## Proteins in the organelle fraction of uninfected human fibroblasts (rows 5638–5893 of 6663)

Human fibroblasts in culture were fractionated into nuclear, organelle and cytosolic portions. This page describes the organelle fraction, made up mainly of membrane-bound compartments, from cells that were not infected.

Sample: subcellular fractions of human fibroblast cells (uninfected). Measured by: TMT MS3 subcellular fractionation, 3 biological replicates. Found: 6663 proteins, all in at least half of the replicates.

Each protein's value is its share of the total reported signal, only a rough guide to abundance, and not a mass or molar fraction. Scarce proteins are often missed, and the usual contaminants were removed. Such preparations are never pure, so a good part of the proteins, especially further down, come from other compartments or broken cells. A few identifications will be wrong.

Rank,Gene name,Protein,Amount (ppm),Found in,Known location
5638,RSRC1,Serine/Arginine-related protein 53,20,3/3,nucleus and cytoplasm
5639,TTC7B,Tetratricopeptide repeat protein 7B,20,3/3,cytoplasm and cytosol
5640,NUDT16,U8 snoRNA-decapping enzyme,20,3/3,nucleus and nucleoplasm
5641,ZBTB1,Zinc finger and BTB domain-containing protein 1,20,3/3,nucleus and nucleoplasm
5642,MACROH2A2,Core histone macro-H2A.2,20,3/3,nucleus and chromosome
5643,ZNF687,Zinc finger protein 687,20,3/3,cytoplasm and nucleus
5644,TRPS1,Zinc finger transcription factor Trps1,20,3/3,nucleus
5645,TBCEL,Tubulin-specific chaperone cofactor E-like protein,20,3/3,cytoplasm and cytoskeleton
5646,CIR1,Corepressor interacting with RBPJ 1,20,3/3,nucleus and cytoplasm
5647,APBA1,Amyloid-beta A4 precursor protein-binding family A member 1,20,3/3,cytoplasm and perinuclear region
5648,DYM,Dymeclin,20,3/3,cytoplasm and Golgi
5649,APOBEC3G,DNA dC->dU-editing enzyme APOBEC-3G,20,3/3,cytoplasm and nucleus
5650,OXSM,"3-oxoacyl-[acyl-carrier-protein] synthase, mitochondrial",20,3/3,mitochondrion
5651,RIMOC1,RAB7A-interacting MON1-CCZ1 complex subunit 1,20,3/3,cytoplasm and cytosol
5652,SELENON,Selenoprotein N,20,3/3,endoplasmic reticulum
5653,USP28,Ubiquitin carboxyl-terminal hydrolase 28,20,3/3,nucleus and nucleoplasm
5654,ZNF609,Zinc finger protein 609,20,3/3,nucleus
5655,NEPRO,Nucleolus and neural progenitor protein,20,3/3,nucleus and nucleolus
5656,ANTKMT,Adenine nucleotide translocase lysine N-methyltransferase,20,3/3,mitochondrion
5657,ATP8B2,Phospholipid-transporting ATPase ID,20,3/3,cell membrane and endoplasmic reticulum
5658,MEA1,Male-enhanced antigen 1,20,3/3,
5659,NSMCE2,E3 SUMO-protein ligase NSE2,20,3/3,nucleus and chromosome
5660,CUEDC1,CUE domain-containing protein 1,20,3/3,
5661,SMIM12,Small integral membrane protein 12,20,2/3,membrane
5662,PITHD1,PITH domain-containing protein 1,20,3/3,cytoplasm
5663,HERC6,Probable E3 ubiquitin-protein ligase HERC6,20,3/3,cytoplasm and cytosol
5664,XIAP,E3 ubiquitin-protein ligase XIAP,20,3/3,cytoplasm and nucleus
5665,KBTBD2,Kelch repeat and BTB domain-containing protein 2,20,3/3,
5666,ZNF106,Zinc finger protein 106,20,3/3,nucleus and nucleolus
5667,MAEA,E3 ubiquitin-protein transferase MAEA,19,3/3,cytoplasm and nucleus
5668,PARS2,"Probable proline--tRNA ligase, mitochondrial",19,3/3,mitochondrion
5669,BDH2,Dehydrogenase/reductase SDR family member 6,19,3/3,cytoplasm
5670,SPHK1,Sphingosine kinase 1,19,3/3,cytoplasm and nucleus
5671,CASP8,Caspase-8,19,3/3,cytoplasm and nucleus
5672,SLIT3,Slit homolog 3 protein,19,3/3,secreted
5673,CDK7,Cyclin-dependent kinase 7,19,3/3,nucleus and cytoplasm
5674,GMIP,GEM-interacting protein,19,3/3,
5675,GPD1L,Glycerol-3-phosphate dehydrogenase 1-like protein,19,3/3,cytoplasm
5676,DEPDC5,GATOR1 complex protein DEPDC5,19,3/3,lysosome and cytoplasm
5677,GPATCH11,G patch domain-containing protein 11,19,3/3,chromosome and centromere
5678,BACC1,BPTF-associated chromatin complex component 1,19,3/3,nucleus
5679,PAAF1,Proteasomal ATPase-associated factor 1,19,3/3,
5680,CCDC43,Coiled-coil domain-containing protein 43,19,3/3,
5681,TSPAN6,Tetraspanin-6,19,3/3,membrane
5682,ESPL1,Separin,19,3/3,cytoplasm and nucleus
5683,CDC34,Ubiquitin-conjugating enzyme E2 R1,19,3/3,cytoplasm and nucleus
5684,CHCHD6,MICOS complex subunit MIC25,19,3/3,mitochondrion
5685,HMG20A,High mobility group protein 20A,19,3/3,nucleus
5686,PTAR1,Protein prenyltransferase alpha subunit repeat-containing protein 1,19,3/3,
5687,NLE1,Notchless protein homolog 1,19,3/3,nucleus and nucleolus
5688,MNAT1,CDK-activating kinase assembly factor MAT1,19,3/3,nucleus
5689,CLP1,Polyribonucleotide 5'-hydroxyl-kinase Clp1,19,3/3,nucleus
5690,PHKB,Phosphorylase b kinase regulatory subunit beta,19,3/3,cell membrane
5691,EFS,Embryonal Fyn-associated substrate,19,2/3,
5692,IFT22,Intraflagellar transport protein 22 homolog,19,3/3,cell projection and cilium
5693,TSPYL4,Testis-specific Y-encoded-like protein 4,19,3/3,
5694,ZYG11B,Protein zyg-11 homolog B,19,3/3,cytoplasm
5695,GGA3,ADP-ribosylation factor-binding protein GGA3,19,3/3,Golgi and endosome membrane
5696,UBL7,Ubiquitin-like protein 7,19,3/3,
5697,SCML2,Sex comb on midleg-like protein 2,19,3/3,nucleus
5698,MGAT4B,"Alpha-1,3-mannosyl-glycoprotein 4-beta-N-acetylglucosaminyltransferase B",19,3/3,Golgi
5699,INTS2,Integrator complex subunit 2,19,3/3,nucleus and cytoplasm
5700,DNAJC15,DnaJ homolog subfamily C member 15,19,2/3,mitochondrion
5701,C2orf49,Ashwin,19,3/3,nucleus
5702,GTF2H2C,General transcription factor IIH subunit 2-like protein,19,3/3,nucleus
5703,TK2,"Thymidine kinase 2, mitochondrial",19,3/3,mitochondrion
5704,KMT2B,Histone-lysine N-methyltransferase 2B,19,3/3,nucleus
5705,TMED8,Protein TMED8,19,3/3,
5706,PRG4,Proteoglycan 4,19,3/3,secreted
5707,SUFU,Suppressor of fused homolog,19,3/3,cytoplasm and nucleus
5708,TCHP,Trichoplein keratin filament-binding protein,19,3/3,cytoplasm and cytoskeleton
5709,BBS7,BBSome complex member BBS7,19,3/3,cell projection and cilium membrane
5710,SELENOK,Selenoprotein K,19,3/3,endoplasmic reticulum and cell membrane
5711,COPS7B,COP9 signalosome complex subunit 7b,19,3/3,cytoplasm and nucleus
5712,TMEM63A,Mechanosensitive cation channel TMEM63A,19,3/3,lysosome and early endosome membrane
5713,ABT1,Activator of basal transcription 1,19,3/3,nucleus and nucleolus
5714,FOXM1,Forkhead box protein M1,19,3/3,nucleus
5715,NOCT,Nocturnin,19,3/3,cytoplasm and nucleus
5716,BMPR2,Bone morphogenetic protein receptor type-2,19,3/3,cell membrane
5717,MED30,Mediator of RNA polymerase II transcription subunit 30,19,3/3,nucleus
5718,MEAF6,Chromatin modification-related protein MEAF6,19,3/3,nucleus and nucleolus
5719,MPP2,MAGUK p55 subfamily member 2,19,3/3,cytoplasm and cytoskeleton
5720,ADARB1,Double-stranded RNA-specific editase 1,19,3/3,nucleus and nucleolus
5721,GGA2,ADP-ribosylation factor-binding protein GGA2,19,3/3,Golgi and endosome membrane
5722,P2RX4,P2X purinoceptor 4,19,3/3,cell membrane and lysosome
5723,AMOTL1,Angiomotin-like protein 1,19,3/3,cell junction and tight junction
5724,B3GNT9,"UDP-GlcNAc:betaGal beta-1,3-N-acetylglucosaminyltransferase 9",19,2/3,Golgi
5725,DNAH10,Dynein axonemal heavy chain 10,19,3/3,cytoplasm and cytoskeleton
5726,TAF3,Transcription initiation factor TFIID subunit 3,19,2/3,nucleus
5727,PHF23,PHD finger protein 23,19,3/3,nucleus and cytoplasm
5728,DERL1,Derlin-1,19,3/3,endoplasmic reticulum
5729,DOLPP1,Dolichyldiphosphatase 1,19,3/3,endoplasmic reticulum
5730,DAXX,Death domain-associated protein 6,19,3/3,cytoplasm and nucleus
5731,NKAP,NF-kappa-B-activating protein,19,3/3,nucleus
5732,HIKESHI,Protein Hikeshi,19,3/3,cytoplasm and cytosol
5733,TFAP2A,Transcription factor AP-2-alpha,19,3/3,nucleus
5734,ENY2,Transcription and mRNA export factor ENY2,19,3/3,nucleus and nucleoplasm
5735,FOSL2,Fos-related antigen 2,19,3/3,nucleus
5736,CRIPT,Cysteine-rich PDZ-binding protein,19,3/3,cytoplasm and synapse
5737,DVL3,Segment polarity protein dishevelled homolog DVL-3,19,3/3,cytoplasm
5738,TPRKB,EKC/KEOPS complex subunit TPRKB,19,3/3,cytoplasm and cytosol
5739,ZNF292,Zinc finger protein 292,19,3/3,nucleus
5740,LIN9,Protein lin-9 homolog,19,3/3,nucleus and nucleoplasm
5741,DENND1A,DENN domain-containing protein 1A,19,2/3,cytoplasmic vesicle and clathrin-coated vesicle membrane
5742,TAF9,Transcription initiation factor TFIID subunit 9,19,3/3,nucleus
5743,CCDC18,Coiled-coil domain-containing protein 18,19,2/3,cytoplasm and cytoskeleton
5744,BANP,Protein BANP,19,3/3,nucleus and cytoplasm
5745,NT5C,"5'(3')-deoxyribonucleotidase, cytosolic type",19,3/3,cytoplasm
5746,ARID3A,AT-rich interactive domain-containing protein 3A,19,3/3,nucleus and cytoplasm
5747,PAMR1,Inactive serine protease PAMR1,19,3/3,secreted
5748,JADE1,Protein Jade-1,19,3/3,nucleus and chromosome
5749,MFSD6,Major facilitator superfamily domain-containing protein 6,19,2/3,membrane
5750,ZFAND5,AN1-type zinc finger protein 5,19,3/3,cytoplasm
5751,TOM1L1,TOM1-like protein 1,18,3/3,Golgi and endosome membrane
5752,DHX32,Putative pre-mRNA-splicing factor ATP-dependent RNA helicase DHX32,18,3/3,nucleus and mitochondrion
5753,PRRX1,Paired mesoderm homeobox protein 1,18,3/3,nucleus
5754,TLR9,Toll-like receptor 9,18,3/3,endoplasmic reticulum and early endosome membrane
5755,ZFAND6,AN1-type zinc finger protein 6,18,3/3,cytoplasm
5756,LEO1,RNA polymerase-associated protein LEO1,18,3/3,nucleus
5757,ARL6IP4,ADP-ribosylation factor-like protein 6-interacting protein 4,18,3/3,nucleus and nucleolus
5758,GBP3,Guanylate-binding protein 3,18,3/3,cytoplasm and perinuclear region
5759,GDE1,Glycerophosphodiester phosphodiesterase 1,18,3/3,cell membrane and cytoplasmic vesicle membrane
5760,ATG101,Autophagy-related protein 101,18,3/3,cytoplasm and preautophagosomal structure
5761,POLR2D,DNA-directed RNA polymerase II subunit RPB4,18,3/3,nucleus
5762,IRF9,Interferon regulatory factor 9,18,3/3,cytoplasm and nucleus
5763,TAF6L,TAF6-like RNA polymerase II p300/CBP-associated factor-associated factor 65 kDa subunit 6L,18,3/3,nucleus
5764,RNPS1,RNA-binding protein with serine-rich domain 1,18,3/3,nucleus and cytoplasm
5765,DOHH,Deoxyhypusine hydroxylase,18,3/3,
5766,CENPH,Centromere protein H,18,3/3,nucleus and chromosome
5767,DDI2,Protein DDI1 homolog 2,18,3/3,cytoplasm and cytosol
5768,EIF2AK3,Eukaryotic translation initiation factor 2-alpha kinase 3,18,3/3,endoplasmic reticulum
5769,GRIK2,"Glutamate receptor ionotropic, kainate 2",18,3/3,cell membrane and postsynaptic cell membrane
5770,MED13L,Mediator of RNA polymerase II transcription subunit 13-like,18,3/3,nucleus
5771,ATG13,Autophagy-related protein 13,18,3/3,cytoplasm and cytosol
5772,SH3BP5L,SH3 domain-binding protein 5-like,18,3/3,
5773,ZNF668,Zinc finger protein 668,18,3/3,nucleus
5774,KLHL11,Kelch-like protein 11,18,3/3,
5775,MAB21L2,Protein mab-21-like 2,18,3/3,nucleus and cytoplasm
5776,MAPK9,Mitogen-activated protein kinase 9,18,3/3,cytoplasm and nucleus
5777,CSTF2,Cleavage stimulation factor subunit 2,18,3/3,nucleus
5778,PCYOX1L,Prenylcysteine oxidase 1-like,18,3/3,secreted
5779,MAPK8IP3,C-Jun-amino-terminal kinase-interacting protein 3,18,3/3,cytoplasm and Golgi
5780,ZNF516,Zinc finger protein 516,18,3/3,nucleus
5781,RCAN1,Calcipressin-1,18,3/3,
5782,VMP1,Vacuole membrane protein 1,18,3/3,endoplasmic reticulum and cell membrane
5783,NFRKB,Nuclear factor related to kappa-B-binding protein,18,3/3,nucleus
5784,MRTFA,Myocardin-related transcription factor A,18,3/3,cytoplasm and nucleus
5785,ADAMTS4,A disintegrin and metalloproteinase with thrombospondin motifs 4,18,3/3,secreted and extracellular space
5786,DPH2,2-(3-amino-3-carboxypropyl)histidine synthase subunit 2,18,3/3,
5787,C6orf47,Uncharacterized protein C6orf47,18,3/3,
5788,CUTC,Copper homeostasis protein cutC homolog,18,3/3,cytoplasm and nucleus
5789,ARSL,Arylsulfatase L,18,3/3,Golgi
5790,FOXP4,Forkhead box protein P4,18,3/3,nucleus
5791,CRTC2,CREB-regulated transcription coactivator 2,18,3/3,cytoplasm and nucleus
5792,WRAP53,Telomerase Cajal body protein 1,18,3/3,nucleus and cajal body
5793,VPS13D,Intermembrane lipid transfer protein VPS13D,18,3/3,
5794,SP140L,Nuclear body protein SP140-like protein,18,3/3,
5795,COA6,Cytochrome c oxidase assembly factor 6 homolog,18,3/3,mitochondrion
5796,RYBP,RING1 and YY1-binding protein,18,3/3,nucleus and cytoplasm
5797,FHIP2B,FHF complex subunit HOOK-interacting protein 2B,18,3/3,
5798,DERPC,Decreased expression in renal and prostate cancer protein,18,3/3,nucleus
5799,ARPP19,cAMP-regulated phosphoprotein 19,18,3/3,cytoplasm
5800,TMLHE,"Trimethyllysine dioxygenase, mitochondrial",18,3/3,mitochondrion
5801,FBLN7,Fibulin-7,18,3/3,secreted and extracellular space
5802,SPICE1,Spindle and centriole-associated protein 1,18,3/3,cytoplasm and cytoskeleton
5803,LPIN2,Phosphatidate phosphatase LPIN2,18,3/3,nucleus and cytoplasm
5804,SFT2D2,Vesicle transport protein SFT2B,18,3/3,membrane
5805,MAML2,Mastermind-like protein 2,18,3/3,nucleus
5806,NTHL1,Endonuclease III-like protein 1,18,3/3,nucleus and mitochondrion
5807,CXXC1,CXXC-type zinc finger protein 1,17,3/3,nucleus
5808,ARHGAP39,Rho GTPase-activating protein 39,17,2/3,nucleus
5809,KIF18B,Kinesin-like protein KIF18B,17,3/3,nucleus and cytoplasm
5810,USP3,Ubiquitin carboxyl-terminal hydrolase 3,17,3/3,nucleus and cytoplasm
5811,APOO,MICOS complex subunit MIC26,17,3/3,mitochondrion and secreted
5812,MAGED4,Melanoma-associated antigen D4,17,3/3,
5813,TLE3,Transducin-like enhancer protein 3,17,3/3,nucleus
5814,ACTBL2,Beta-actin-like protein 2,17,3/3,cytoplasm and cytoskeleton
5815,KAZN,Kazrin,17,3/3,cytoplasm and cytoskeleton
5816,CDC42EP2,Cdc42 effector protein 2,17,3/3,endomembrane system and cytoplasm
5817,RPAP2,Putative RNA polymerase II subunit B1 CTD phosphatase RPAP2,17,3/3,cytoplasm and nucleus
5818,ICE2,Little elongation complex subunit 2,17,3/3,nucleus
5819,PANK2,"Pantothenate kinase 2, mitochondrial",17,3/3,mitochondrion and nucleus
5820,BLOC1S5,Biogenesis of lysosome-related organelles complex 1 subunit 5,17,3/3,
5821,STK38L,Serine/threonine-protein kinase 38-like,17,3/3,cytoplasm and cytoskeleton
5822,PMS2,Mismatch repair endonuclease PMS2,17,3/3,nucleus
5823,SVEP1,"Sushi, von Willebrand factor type A, EGF and pentraxin domain-containing protein 1",17,3/3,secreted and nucleus
5824,ATP10D,Phospholipid-transporting ATPase VD,17,3/3,cell membrane and endoplasmic reticulum
5825,UCK2,Uridine-cytidine kinase 2,17,3/3,
5826,FDX2,"Ferredoxin-2, mitochondrial",17,3/3,mitochondrion
5827,ALMS1,Centrosome-associated protein ALMS1,17,3/3,cytoplasm and cytoskeleton
5828,ZNHIT2,Zinc finger HIT domain-containing protein 2,17,3/3,
5829,AKT1S1,Proline-rich AKT1 substrate 1,17,3/3,cytoplasm and cytosol
5830,C2CD3,C2 domain-containing protein 3,17,3/3,cytoplasm and cytoskeleton
5831,PRKD2,Serine/threonine-protein kinase D2,17,3/3,cytoplasm and cell membrane
5832,PECR,Peroxisomal trans-2-enoyl-CoA reductase,17,2/3,peroxisome
5833,MTO1,"5-taurinomethyluridine-[tRNA] synthase subunit MTO1, mitochondrial",17,3/3,mitochondrion
5834,ALS2,Alsin,17,3/3,
5835,LZTS1,Leucine zipper putative tumor suppressor 1,17,3/3,cytoplasm and cell membrane
5836,DMAC2,Distal membrane-arm assembly complex protein 2,17,3/3,mitochondrion
5837,THAP12,52 kDa repressor of the inhibitor of the protein kinase,17,3/3,
5838,C19orf47,Uncharacterized protein C19orf47,17,3/3,
5839,ATF7,Cyclic AMP-dependent transcription factor ATF-7,17,3/3,nucleus and nucleoplasm
5840,FBH1,F-box DNA helicase 1,17,3/3,nucleus and chromosome
5841,KALRN,Kalirin,17,2/3,cytoplasm and cytoskeleton
5842,POLR1F,DNA-directed RNA polymerase I subunit RPA43,17,3/3,nucleus and nucleolus
5843,CDK14,Cyclin-dependent kinase 14,17,2/3,cell membrane and cytoplasm
5844,NOL3,Nucleolar protein 3,17,3/3,nucleus and nucleolus
5845,DDHD2,Triacylglycerol hydrolase DDHD2,17,3/3,cytoplasm and cytosol
5846,SENP7,Sentrin-specific protease 7,17,3/3,cytoplasm
5847,CPNE7,Copine-7,17,3/3,cytoplasm and nucleus
5848,MELTF,Melanotransferrin,17,2/3,cell membrane
5849,CHMP4A,Charged multivesicular body protein 4a,17,3/3,cytoplasmic vesicle membrane and late endosome membrane
5850,C5orf24,UPF0461 protein C5orf24,17,3/3,
5851,DR1,Protein Dr1,17,3/3,nucleus
5852,WWTR1,WW domain-containing transcription regulator protein 1,17,3/3,nucleus and cytoplasm
5853,KIF3C,Kinesin-like protein KIF3C,17,3/3,cytoplasm and cytoskeleton
5854,B4GALT3,"Beta-1,4-galactosyltransferase 3",17,3/3,Golgi
5855,EVI2B,Protein EVI2B,17,2/3,membrane
5856,DCUN1D4,DCN1-like protein 4,17,3/3,nucleus
5857,MIF4GD,MIF4G domain-containing protein,17,3/3,cytoplasm and nucleus
5858,TTN,Titin,17,3/3,cytoplasm and nucleus
5859,PMF1,Polyamine-modulated factor 1,17,3/3,nucleus and chromosome
5860,ACAP3,"Arf-GAP with coiled-coil, ANK repeat and PH domain-containing protein 3",17,3/3,
5861,LIN54,Protein lin-54 homolog,17,3/3,nucleus
5862,RNF41,E3 ubiquitin-protein ligase NRDP1,17,3/3,
5863,DUSP11,RNA/RNP complex-1-interacting phosphatase,17,3/3,nucleus
5864,RAD1,Cell cycle checkpoint protein RAD1,17,3/3,nucleus
5865,POLR2J,DNA-directed RNA polymerase II subunit RPB11-a,17,3/3,nucleus
5866,RECQL5,ATP-dependent DNA helicase Q5,17,3/3,nucleus and nucleoplasm
5867,TMSB10,Thymosin beta-10,17,3/3,cytoplasm and cytoskeleton
5868,STXBP2,Syntaxin-binding protein 2,17,2/3,
5869,SREBF2,Sterol regulatory element-binding protein 2,17,3/3,endoplasmic reticulum and Golgi
5870,MOCOS,Molybdenum cofactor sulfurase,17,3/3,
5871,ADAT1,tRNA-specific adenosine deaminase 1,17,3/3,
5872,PDXP,Chronophin,17,3/3,cytoplasm and cytosol
5873,EVA1B,Protein eva-1 homolog B,17,3/3,membrane
5874,WDFY2,WD repeat and FYVE domain-containing protein 2,17,3/3,endosome and early endosome
5875,LRRC1,Leucine-rich repeat-containing protein 1,17,2/3,cytoplasm and membrane
5876,MOCS2,Molybdopterin synthase catalytic subunit,17,3/3,cytoplasm and cytosol
5877,PBX3,Pre-B-cell leukemia transcription factor 3,17,3/3,nucleus
5878,HEXIM1,Protein HEXIM1,17,3/3,nucleus and cytoplasm
5879,TRAF1,TNF receptor-associated factor 1,17,3/3,
5880,ZNF280C,Zinc finger protein 280C,17,3/3,nucleus
5881,EREG,Proepiregulin,17,2/3,secreted and extracellular space
5882,WIPI1,WD repeat domain phosphoinositide-interacting protein 1,17,3/3,Golgi and endosome
5883,APBB1,Amyloid beta precursor protein binding family B member 1,17,3/3,cell membrane and cytoplasm
5884,CDC42SE1,CDC42 small effector protein 1,17,3/3,cytoplasm and cytoskeleton
5885,SAMD1,Sterile alpha motif domain-containing protein 1,16,3/3,nucleus and chromosome
5886,DPF3,Zinc finger protein DPF3,16,3/3,nucleus
5887,F13A1,Coagulation factor XIII A chain,16,3/3,cytoplasm and secreted
5888,ATN1,Atrophin-1,16,3/3,nucleus and cytoplasm
5889,CENPT,Centromere protein T,16,3/3,nucleus and chromosome
5890,MANEA,"Glycoprotein endo-alpha-1,2-mannosidase",16,3/3,Golgi
5891,ELF1,ETS-related transcription factor Elf-1,16,3/3,nucleus
5892,ATF2,Cyclic AMP-dependent transcription factor ATF-2,16,3/3,nucleus and cytoplasm
5893,GINS1,DNA replication complex GINS protein PSF1,16,3/3,nucleus and chromosome